Title: ANXA4, Annexin in Equus caballus

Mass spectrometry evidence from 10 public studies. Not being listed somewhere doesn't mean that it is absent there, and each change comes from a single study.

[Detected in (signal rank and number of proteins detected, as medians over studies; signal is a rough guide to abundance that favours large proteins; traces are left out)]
- seminal plasma: no. 52 of 550 (1 study)
- dental pulp: no. 69 of 880 (1 study)
- myofibroblasts: no. 140 of 3200 (1 study)
- superficial digital flexor tendon: no. 200 of 4600 (1 study)
- articular cartilage: no. 160 of 3000 (1 study)
- common digital extensor tendon: no. 190 of 3800 (1 study)
- deep digital flexor tendon: no. 200 of 3900 (1 study)
- endometrium: no. 150 of 2000 (1 study)
- right ventricle: no. 540 of 4600 (1 study)
- right atrium: no. 580 of 3900 (2 studies, 550 to 620)
- left ventricle: no. 580 of 3600 (2 studies, 550 to 610)
- left atrium: no. 610 of 3100 (3 studies, 540 to 620)
- yolk sac fluid: no. 460 of 660 (1 study)